== Mus musculus Scgb1b2 – ABPA2 ==

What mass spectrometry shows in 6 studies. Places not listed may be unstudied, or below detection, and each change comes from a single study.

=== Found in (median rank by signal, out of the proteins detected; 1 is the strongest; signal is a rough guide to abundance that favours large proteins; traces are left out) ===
lacrimal gland	no. 120 of 1500 (1 study)
forepaw	no. 200 of 1800 (1 study)
urine	no. 220 of 380 (2 studies, 29 to 400)
blood plasma	no. 620 of 930 (2 studies, 300 to 940)